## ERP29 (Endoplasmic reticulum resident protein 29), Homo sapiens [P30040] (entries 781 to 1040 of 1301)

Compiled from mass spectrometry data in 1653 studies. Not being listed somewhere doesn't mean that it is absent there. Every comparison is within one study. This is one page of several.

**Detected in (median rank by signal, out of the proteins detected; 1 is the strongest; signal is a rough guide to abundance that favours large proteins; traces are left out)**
- skin — #860 of 3400 (11 studies, middle half 690 to 970)
- Hs 766T cells — #720 of 2400 (2 studies, 700 to 750)
- patient-derived tumoroids — #1200 of 6600 (1 study)
- left atrium — #1100 of 5300 (1 study)
- gingiva — #560 of 1400 (1 study)
- OCI cells — #800 of 2900 (1 study)
- surgical drain fluid — #610 of 1700 (1 study)
- kidney tubules — #1000 of 5000 (1 study)
- HPB-ALL cells — #850 of 3200 (1 study)
- C-33 A cells — #550 of 1400 (1 study)
- A549-ACE2 cells (Homo sapiens with Severe acute respiratory syndrome coronavirus 2) — #1100 of 5700 (3 studies, 650 to 1300)
- HPDE cells — #760 of 2500 (1 study)
- oral squamous cell carcinoma tissue — #620 of 1700 (1 study)
- intestine — #740 of 2400 (2 studies, 340 to 1100)
- placental villi — #870 of 3200 (1 study)
- SUIT-2 cells — #730 of 2300 (2 studies, 600 to 860)
- NCI-H1650 cells — #880 of 3300 (1 study)
- iPSC-derived neural stem cells — #590 of 1500 (1 study)
- H1792 cells — #830 of 2900 (1 study)
- thymus — #850 of 3100 (1 study)
- esophageal epithelium — #770 of 2500 (1 study)
- 3D intestinal model — #510 of 1100 (1 study)
- temporal cortex — #1100 of 4800 (2 studies, 780 to 1400)
- SW48 cells — #910 of 3400 (1 study)
- 3D bone model — #910 of 3300 (1 study)
- frontal lobe — #860 of 3000 (1 study)
- Burkitt lymphoma tumor — #1100 of 4900 (1 study)
- PC-3 and PC-3M cells — #810 of 2600 (1 study)
- heart — #940 of 3500 (4 studies, 280 to 1200)
- A673 cells — #1200 of 5900 (2 studies, 800 to 1700)
- gastric tumor tissue immune cells — #650 of 1600 (1 study)
- HCCLM3 cells — #1200 of 5800 (1 study)
- ventricular zone — #820 of 2600 (1 study)
- JeKo-1 cells — #1200 of 5500 (1 study)
- placental villi (Homo sapiens with Zika virus) — #940 of 3200 (1 study)
- mature scar — #620 of 1400 (1 study)
- semen — #700 of 1800 (1 study)
- heart left ventricle — #920 of 3100 (5 studies, 540 to 1400)
- SiHa cells (Homo sapiens with Human papillomavirus type 16) — #1100 of 3900 (1 study)
- pheochromocytoma cells — #1000 of 3600 (1 study)
- glomerulus — #910 of 2900 (2 studies, 560 to 1300)
- premotor cortex — #1000 of 3700 (1 study)
- femoral artery — #1000 of 3600 (1 study)
- prostate tumor xenograft — #660 of 1500 (1 study)
- brain — #1200 of 4700 (5 studies, 530 to 1400)
- uterine fluid — #850 of 2400 (1 study)
- rectal cancer — #1100 of 4000 (1 study)
- limbal epithelial stem cells — #1100 of 4100 (1 study)
- HaCaT cells (Homo sapiens with Human alphaherpesvirus 1) — #1300 of 5800 (1 study)
- anus — #890 of 2600 (1 study)
- fibroblastic foci — #920 of 2700 (1 study)
- interventricular septum — #1300 of 5400 (1 study)
- WI-38 cells — #900 of 2500 (1 study)
- Mast97 cells — #1700 of 8700 (1 study)
- left ventricle myocardium — #760 of 1700 (2 studies, 400 to 1100)
- fibroblasts (Homo sapiens with Human betaherpesvirus 5) — #1500 of 6900 (1 study)
- drain fluid — #710 of 1500 (1 study)
- right ventricle myocardium — #950 of 2600 (1 study)
- dental pulp — #550 of 870 (1 study)
- skeletal muscle — #950 of 2600 (12 studies, middle half 770 to 1200)
- menstrual blood-derived mesenchymal stem cells — #680 of 1300 (1 study)
- small intestine epithelium — #570 of 890 (1 study)
- lens — #600 of 980 (1 study)
- cerebral cortex — #1400 of 5500 (5 studies, 1100 to 1700)
- P12-ICHIKAWA cells — #1100 of 3300 (1 study)
- upper respiratory tract swabs (Homo sapiens with Severe acute respiratory syndrome coronavirus 2) — #680 of 1200 (1 study)
- olfactory mucosa — #1100 of 3300 (1 study)
- prefrontal cortex — #790 of 1600 (3 studies, 770 to 980)
- skin mast cells — #1100 of 2900 (1 study)
- pluripotent stem cell-derived neurons — #1200 of 4100 (1 study)
- appendix — #890 of 2000 (1 study)
- MCF7-TR cells — #710 of 1300 (1 study)
- 3D intestinal model (Homo sapiens with Entamoeba histolytica) — #700 of 1200 (1 study)
- epidermis — #900 of 2100 (4 studies, 450 to 1500)
- ileal surface epithelium — #650 of 1100 (1 study)
- tear fluid and conjunctival cells — #670 of 1100 (1 study)
- SNU-475 cells — #650 of 1000 (1 study)
- adrenal medulla — #1000 of 2400 (1 study)
- KCNR cells — #2000 of 8700 (1 study)
- visceral adipose tissue — #1000 of 2300 (3 studies, 470 to 1600)
- glomeruli — #1300 of 3800 (2 studies, 1100 to 1600)
- bronchial epithelial cells (Homo sapiens with Severe acute respiratory syndrome coronavirus 2) — #1600 of 5400 (1 study)
- vertebra bone marrow — #1600 of 5400 (1 study)
- gastric tumor tissue — #840 of 1500 (1 study)
- blood — #1300 of 3400 (1 study)
- adipose tissue mast cells — #1200 of 3000 (1 study)
- dermal interstitial fluid — #810 of 1300 (1 study)
- MAST109 cells — #2100 of 8700 (1 study)
- thrombus — #970 of 1800 (2 studies, 690 to 1200)
- skeletal muscle fibers — #1100 of 2100 (4 studies, 400 to 1400)
- placenta barrier model — #2000 of 7000 (1 study)
- gastric tumor stroma — #920 of 1500 (1 study)
- cortical plate — #1200 of 2600 (1 study)
- bronchial epithelial cells (Homo sapiens with Severe acute respiratory syndrome-related coronavirus) — #1800 of 5400 (1 study)
- meninges — #1300 of 2800 (2 studies, 660 to 1800)
- olfactory bulb — #1300 of 2700 (1 study)
- GSC456 glioblastoma stem cells — #2000 of 7000 (1 study)
- myocardium — #1300 of 2800 (1 study)
- transplanted colon organoids — #1700 of 4700 (1 study)
- infected red blood cells (Plasmodium falciparum with Homo sapiens) — #1100 of 1900 (1 study)
- pancreatic stroma — #1100 of 2000 (1 study)
- pelvis bone marrow — #1800 of 5500 (1 study)
- TIG-3 cells — #2000 of 6700 (1 study)
- dermis — #1200 of 2300 (3 studies, 530 to 1500)
- HEK293T cells (Homo sapiens with Severe acute respiratory syndrome coronavirus 2) — #1800 of 5200 (1 study)
- nasal secretions — #940 of 1400 (1 study)
- Purkinje cells — #1500 of 3400 (1 study)
- bone marrow reticulocytes — #1100 of 1700 (1 study)
- trigeminal ganglion — #1200 of 2300 (1 study)
- tumor interstitial fluid — #1200 of 2200 (1 study)
- brainstem — #1700 of 4000 (1 study)
- BxPC-3 cells — #1300 of 2400 (1 study)
- soleus muscle — #1900 of 4700 (2 studies, 1700 to 2000)
- left atrial appendage — #1300 of 2200 (1 study)
- type 2 skeletal muscle fibers — #1300 of 1900 (1 study)
- QBI-293 cells — #2500 of 7000 (1 study)
- HLE-B3 cells — #2000 of 4600 (1 study)
- muscle-tendon tissue — #1700 of 3000 (1 study)
- dental plaque (microbial community with Homo sapiens) — #1600 of 2500 (1 study)
- skull bone marrow — #2800 of 4300 (1 study)
- KM12L4a cells — #3300 of 5600 (1 study)
- D283 Med cells — #5600 of 9600 (1 study)

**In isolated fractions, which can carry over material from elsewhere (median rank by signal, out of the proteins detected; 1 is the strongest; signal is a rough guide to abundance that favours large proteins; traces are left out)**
- activated naive B cells, organelles — #10 of 470 (1 study)
- K562 cells, mitochondria soluble fraction — #23 of 2200 (1 study)
- THP-1 macrophages, lipid droplets — #42 of 1600 (1 study)
- metastatic melanoma tissue, extracellular vesicles — #92 of 6000 (1 study)
- K562 cells, mitochondria insoluble fraction — #66 of 2700 (1 study)
- U2OS cells, mitochondrial membranes — #80 of 3600 (1 study)
- HEK293T cells, REEP5-positive ER membrane vesicles — #82 of 3700 (1 study)
- NCCIT cells, membranes — #89 of 3400 (1 study)
- HCC4018 cells, culture medium — #61 of 1500 (1 study)
- SH-SY5Y cells, extracellular neuromelanin-like granules — #73 of 1900 (1 study)
- liver, microsomes — #120 of 3800 (1 study)
- K562 cells, lysosomes — #140 of 3700 (1 study)
- HEK293F cells, microsomes — #150 of 3500 (1 study)
- THP-1 cells, culture medium — #110 of 2000 (1 study)
- glioblastoma cells, mitochondria-associated membranes — #220 of 7500 (1 study)
- engineered vascular tissue, soluble extract — #230 of 8100 (1 study)
- A549 cells, early endosomes (Homo sapiens with Influenza A virus) — #240 of 7400 (1 study)
- Caco-2 cells, culture medium — #130 of 2100 (2 studies, 120 to 130)
- 3D bone model, culture medium — #140 of 2300 (1 study)
- MOLM-13 cells, mitochondria — #130 of 2100 (1 study)
- SH-SY5Y cells, plasma membrane — #200 of 4600 (1 study)
- foreskin fibroblasts, cytoplasm — #220 of 5900 (1 study)
- PC-3 cells, membranes — #200 of 4600 (1 study)
- MCF7 cells, membrane and organelle fraction — #130 of 1800 (1 study)
- Kelly cells, plasma membrane — #180 of 3400 (1 study)
- SK-N-BE(2)-C cells, plasma membrane — #230 of 4900 (1 study)
- SUM159PT cells, lipid droplets — #83 of 620 (1 study)
- A549 cells, late endosomes (Homo sapiens with Influenza A virus) — #300 of 7200 (1 study)
- HEK293T cells, SEC61b-positive ER membrane vesicles — #150 of 1700 (1 study)
- U2OS cells, mitochondria-enriched membranes — #230 of 3900 (1 study)
- endothelial cell-pericyte junctions, cell-cell junctions — #93 of 630 (1 study)
- induced pluripotent stem cells, mitochondria-enriched membranes — #220 of 3300 (1 study)
- breast cancer cell lines, culture medium — #150 of 1500 (1 study)
- neuroblastoma xenograft, plasma membrane — #270 of 4300 (1 study)
- pancreatic cancer cell lines, cell surface — #250 of 3600 (1 study)
- NLF cells, plasma membrane — #280 of 4300 (1 study)
- retinal pigment epithelium, mitochondria-enriched fraction — #280 of 4100 (1 study)
- KM12L4a cells, culture medium — #230 of 2700 (1 study)
- HEK293T cells, lysosomes — #240 of 2700 (1 study)
- K562 cells, mitochondria — #260 of 3100 (1 study)
- umbilical vein endothelial cells, mitochondria — #260 of 2900 (1 study)
- N/TERT keratinocytes, cell surface — #250 of 2800 (1 study)
- IMR-5 cells, plasma membrane — #320 of 4500 (1 study)
- placenta, culture medium — #91 of 360 (1 study)
- HEK293F cells, cytoplasm — #370 of 5700 (1 study)
- fibroblasts, organelles — #410 of 6700 (1 study)
- HEK293 cells, soluble fraction — #330 of 4300 (1 study)
- NB-EBC1 cells, plasma membrane — #360 of 5000 (1 study)
- aortic valve, extracellular vesicles — #160 of 900 (1 study)
- SiHa cells, cytoplasm — #240 of 2200 (1 study)
- HEK293T cells, microsomes — #430 of 6400 (1 study)
- umbilical vein endothelial cells, mitochondria (Homo sapiens with Acinetobacter baumannii) — #270 of 2600 (1 study)
- myeloma plasma cells, cell surface — #240 of 2000 (1 study)
- IMR-90 cells, soluble fraction — #460 of 7100 (1 study)
- fibroblasts, organelles (Homo sapiens with Murine respirovirus) — #450 of 6700 (1 study)
- HEK293T cells, mitochondria — #290 of 2800 (2 studies, 130 to 450)
- HAP1 cells, mitochondria — #300 of 2700 (1 study)
- HCT116 cells, membranes — #350 of 3800 (1 study)
- skin, amyloid fibril extract — #250 of 1900 (1 study)
- MDA-MB-231 cells, extracellular vesicles — #230 of 1500 (2 studies, 220 to 230)
- circulating angiogenic cells, culture medium — #200 of 1100 (1 study)
- virions (Zaire ebolavirus with Homo sapiens) — #350 of 3300 (1 study)
- SK-N-AS cells, plasma membrane — #400 of 4400 (1 study)
- HNSCC cell lines, culture medium — #340 of 3000 (1 study)
- MCF7 cells, nucleus — #200 of 980 (1 study)
- cancer-associated myofibroblasts, culture medium — #200 of 1000 (1 study)
- 16HBE14o- cells, microvesicles — #390 of 3800 (1 study)
- fibroblasts, mitochondria — #310 of 2300 (1 study)
- MIA PaCa-2 cells, soluble fraction — #290 of 2000 (1 study)
- pancreatic ductal adenocarcinoma cells, secretome — #360 of 3100 (1 study)
- liver, mitochondria — #150 of 520 (1 study)
- fibroblasts, mitochondria-enriched membranes — #360 of 3100 (1 study)
- DOK cells, migrasomes — #310 of 2300 (1 study)
- JEG-3 cells, extracellular vesicles (Homo sapiens with Zika virus) — #270 of 1600 (1 study)
- BLaER1 cells, chromatin — #470 of 4800 (1 study)
- bone marrow, extracellular vesicles — #210 of 950 (1 study)
- MCF-7 cells, culture medium — #170 of 580 (1 study)
- HPDE cells, culture medium — #310 of 2000 (1 study)
- NBL-S cells, plasma membrane — #490 of 4800 (1 study)
- colorectal cancer cell lines, culture medium — #450 of 4100 (1 study)
- PLB-985 cells, extracellular vesicles — #280 of 1500 (1 study)
- SW1573 cells, culture medium — #230 of 970 (1 study)
- fibroblasts, nucleus — #590 of 6600 (1 study)
- brain microvascular endothelial cells, extracellular vesicles — #390 of 2900 (1 study)
- OMM2.5 cells, extracellular vesicles — #290 of 1600 (1 study)
- HEK293 cells, mitochondria — #420 of 3100 (6 studies, 120 to 460)
- NGP cells, plasma membrane — #560 of 5500 (1 study)
- DiFi cells, supermeres — #250 of 1100 (2 studies, 130 to 380)
- BEAS-2B cells, cytoplasm — #480 of 3800 (1 study)
- HBEC34-KT cells, culture medium — #290 of 1400 (1 study)
- HEK293 cells, nucleoplasm — #470 of 3700 (2 studies, 230 to 720)
- fibroblasts, nucleus (Homo sapiens with Murine respirovirus) — #640 of 6600 (1 study)
- HCT116 cells, cytoplasm — #430 of 3000 (2 studies, 390 to 470)
- PLB-985 cells, extracellular vesicles (Homo sapiens with Aspergillus fumigatus) — #310 of 1500 (1 study)
- AMO-1 cells, cell surface — #420 of 2800 (2 studies, 320 to 520)
- stomach, ultrafiltrate below 10 kDa — #330 of 1700 (1 study)
- aorta, heparin cation exchange peak — #350 of 1900 (1 study)
- HepG2 cells, mitochondria — #330 of 1700 (1 study)
- HepG2 cells, culture medium — #270 of 1100 (1 study)
- cancer-associated fibroblasts, culture medium — #520 of 4100 (1 study)
- neuroblastoma tumoroids, culture medium — #290 of 1200 (1 study)
- C-33 A cells, cytoplasm — #390 of 2300 (1 study)
- liver, low-speed pellet — #500 of 3600 (1 study)
- iPSC-derived astrocytes, extracellular vesicles (Homo sapiens with JC polyomavirus) — #500 of 3600 (1 study)
- MDA-MB-231 cells, membranes — #540 of 4300 (1 study)
- pancreatic cancer stem cells, culture medium — #310 of 1400 (1 study)
- MCF-7 cells, extracellular vesicles — #330 of 1500 (2 studies, 230 to 430)
- U2OS cells, mitochondria — #390 of 2100 (1 study)
- L363 cells, cell surface — #460 of 3000 (1 study)
- iPSC-derived motor neurons, synaptosomes — #500 of 3300 (1 study)
- vascular smooth muscle cells, extracellular vesicles — #540 of 3900 (1 study)
- liver, RIPA-soluble fraction — #420 of 2200 (1 study)
- myotubes, culture medium — #440 of 2500 (1 study)
- 16HBE14o- cells, extracellular vesicles — #300 of 1200 (1 study)
- red blood cells, membranes — #300 of 1100 (1 study)
- HD-MB03 cells, nucleus — #420 of 2200 (1 study)
- JEG-3 cells, extracellular vesicles — #370 of 1600 (1 study)
- SW480 cells, culture medium — #660 of 5100 (1 study)
- MDA-MB-231 cells, culture medium — #490 of 2800 (2 studies, 430 to 550)
- pancreatic cancer cell lines, culture medium — #600 of 4100 (1 study)
- fetal cortex cerebroids, cellular CHAPS-soluble fraction — #480 of 2700 (1 study)
- gastric mucus, mucus — #290 of 970 (1 study)
- hippocampus, RIPA buffer extract — #600 of 4200 (1 study)
- retina, lysis buffer extract — #640 of 4400 (1 study)
- COLO 205 cells, culture medium — #460 of 2200 (1 study)
- K562 cells, NP-40-soluble fraction — #710 of 5400 (1 study)
- keratinocytes, culture medium — #390 of 1600 (1 study)
- iPSC-derived astrocytes, culture medium — #540 of 3100 (1 study)
- glomerulus, cellular fraction — #470 of 2300 (1 study)
- BxPC-3 cells, culture medium — #500 of 2600 (1 study)
- lung cancer cell lines, culture medium — #630 of 4100 (1 study)
- MIA PaCa-2 cells, membranes — #470 of 2300 (1 study)
- MOLM-14 cells, extracellular vesicles — #530 of 2800 (1 study)
- LS1034 cells, culture medium — #750 of 5700 (1 study)
- OE21 cells, culture medium — #350 of 1200 (1 study)
- bone marrow mesenchymal stromal cells, culture medium — #440 of 1900 (1 study)
- lung, soluble fraction — #480 of 2300 (1 study)
- kidney tubulointerstitium, cellular fraction — #460 of 2000 (1 study)